MGDG 16:0_18:2

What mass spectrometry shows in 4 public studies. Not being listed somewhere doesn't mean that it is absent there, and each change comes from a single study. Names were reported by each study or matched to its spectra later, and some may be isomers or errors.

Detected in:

• feces (Mus musculus)  2 studies
• bulb (Allium sativum)  1 study
• aerial parts (Arabidopsis thaliana)  1 study
• shoot (Arabidopsis thaliana)  1 study
• fruit (Fragaria x ananassa)  1 study
• leaf (Lactuca sativa)  1 study
• fruit (Malus domestica)  1 study
• cecal contents (Mus musculus)  1 study
• cecal contents (Mus musculus with Clostridioides difficile)  1 study
• leaf (Ocimum basilicum)  1 study
• aerial parts (Oryza sativa)  1 study
• fruit (Solanum lycopersicum)  1 study
• aerial parts (Solanum melongena)  1 study

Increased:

• 24 h after C. difficile challenge vs before challenge [cecal content of cefoperazone-treated adult C57BL/6 mice]: 2.1-fold (n=7)
• 30 h after C. difficile challenge vs before challenge [cecal content of cefoperazone-treated adult C57BL/6 mice]: 2-fold (n=7)